Title: groES, Co-chaperonin GroES, Pseudomonas putida

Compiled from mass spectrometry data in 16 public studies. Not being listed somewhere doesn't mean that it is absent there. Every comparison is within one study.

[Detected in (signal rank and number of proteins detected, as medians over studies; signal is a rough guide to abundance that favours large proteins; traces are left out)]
cultured cells — #61 of 2000 (15 studies, middle half 42 to 90)

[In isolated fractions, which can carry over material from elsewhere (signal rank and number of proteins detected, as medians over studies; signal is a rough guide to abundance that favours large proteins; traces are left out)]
cultured cells, culture medium — #79 of 470 (1 study)

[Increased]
CRISPRi of PP_0813, PP_0814, PP_1769 vs control strain, in Pseudomonas putida KT2440 isoprenol-producing CRISPRi strains: 1.7-fold (n=3)

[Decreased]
2-aminoethylphosphonate as sole phosphorus source vs low phosphate, in membrane-enriched fraction of cultured Pseudomonas putida BIRD-1 ΔaepXVW mutant cells: 4.2-fold (n=3)
gacA deletion vs parent strain, in engineered Pseudomonas putida KT2440 strain 2162 cells: 1.9-fold (n=4)
50 uM PQQ vs DMSO, start-phase culture, in Pseudomonas putida KT2440 cells: 1.5-fold (n=4)

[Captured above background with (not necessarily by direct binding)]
PQQ6 probe vs native PQQ, in Pseudomonas putida KT2440 cells labeled in situ and enriched on streptavidin: 2.6-fold (n=4)